## Drosophila melanogaster Methionine aminopeptidase 2 (und)

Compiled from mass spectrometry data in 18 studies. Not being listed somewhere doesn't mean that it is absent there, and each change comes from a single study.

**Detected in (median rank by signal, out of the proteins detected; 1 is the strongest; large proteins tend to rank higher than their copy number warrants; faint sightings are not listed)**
  embryo — #160 of 1600 (1 study)
  testis — #450 of 5700 (1 study)
  larva — #760 of 5100 (2 studies, 720 to 810)
  S2R+ cells — #820 of 4200 (1 study)
  prepupa — #1200 of 6900 (1 study)
  S2 cells (Drosophila melanogaster with Cricket paralysis virus) — #610 of 1400 (1 study)
  S2 cells — #610 of 1400 (1 study)
  whole body — #1100 of 3100 (3 studies, 890 to 1600)
  midgut — #1000 of 2400 (1 study)
  flight muscle — #1000 of 2200 (1 study)
  head — #1900 of 5300 (3 studies, 1600 to 2500)

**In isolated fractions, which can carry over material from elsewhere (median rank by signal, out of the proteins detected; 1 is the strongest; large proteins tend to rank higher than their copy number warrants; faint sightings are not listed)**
  embryo, nucleus — #320 of 3600 (1 study)
  L2-4 cells, soluble nuclear extract — #410 of 3800 (1 study)
  L2-4 cells, chromatin — #470 of 3400 (1 study)
  L2-4 cells, cytoplasm — #480 of 3300 (1 study)
  L2-4 cells, membranes — #600 of 3900 (1 study)
  L2-4 cells, final pellet — #950 of 3300 (1 study)

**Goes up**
  salm knockdown vs wild type [indirect flight muscles of adult Drosophila melanogaster]: 1.6× (n=2)

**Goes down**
  POLγ exonuclease-deficient mtDNA mutator vs tamas wild-type control [fat body of third instar Drosophila melanogaster larvae]: 1.5× (n=4)
  Fl(2)d knockdown vs lacZ control knockdown [Drosophila S2R+ cells]: 1.5× (n=4)

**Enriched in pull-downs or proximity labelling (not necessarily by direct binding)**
  UV crosslinked vs non-crosslinked [oligo-dT polyA+ RNA pull-downs from Drosophila S2 cells]: 5× (n=3)
  formaldehyde crosslinked vs non-crosslinked [oligo-dT polyA+ RNA pull-downs from Drosophila S2 cells]: 5.5× (n=3)

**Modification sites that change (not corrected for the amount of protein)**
  K227 SUMOylation (diGly remnant on lysine) (Q9VL89): 6xHis-SUMO-TR pull-down vs wild-type control pull-down [ovaries of adult Drosophila melanogaster, Ni-affinity purified and K-GG enriched]: quantified only in His-SUMO (n=3)